Title: SWI/SNF complex subunit SWI3B (SWI3B) in Arabidopsis thaliana

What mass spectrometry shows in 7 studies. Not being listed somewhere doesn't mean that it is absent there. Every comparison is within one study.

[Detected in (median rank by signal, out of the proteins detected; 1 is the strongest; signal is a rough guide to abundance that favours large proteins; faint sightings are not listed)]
* seed	rank 5300 of 7800 (1 study)
* whole plant	rank 7100 of 10000 (1 study)

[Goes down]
* imbibed (48 h) vs after-ripened seeds, monosomal fraction, in seeds of Arabidopsis thaliana accession Cvi-0: 2-fold (n=3)
* Cvi-0 vs Col-0, imbibed seeds, monosomal fraction, in seeds of Arabidopsis thaliana accession Cvi-0 vs seeds of Arabidopsis thaliana accession Col-0: 2.8-fold (n=3)

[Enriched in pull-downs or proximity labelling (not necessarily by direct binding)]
* TRB1-GFP pull-down vs EDS1-GFP background control, in anti-GFP pull-downs from nuclei-enriched extracts of leaves of transgenic Arabidopsis thaliana plants: 3.9-fold (n=3)
* TRB3-GFP pull-down vs EDS1-GFP background control, in anti-GFP pull-downs from nuclei-enriched extracts of leaves of transgenic Arabidopsis thaliana plants: 4.4-fold (n=3)
* SWP73B-YFP pull-down vs YFP-only control, in anti-GFP pull-downs from three-week-old Arabidopsis thaliana plants: 160-fold (n=6)
* SWP73A-YFP pull-down vs YFP-only control, in anti-GFP pull-downs from three-week-old Arabidopsis thaliana plants: 11-fold (n=6)
* histone H2B-TurboID pull-down vs nuclear TurboID-YFP control, in biotin-labelled streptavidin pull-downs from transgenic Arabidopsis thaliana seedlings expressing nuclear TurboID-YFP: 3.2-fold (n=3)
* AP1 pull-down vs YFP alone, in GFP-trap pull-downs from nuclei of Arabidopsis thaliana shoot tissue: 5.6-fold (n=3)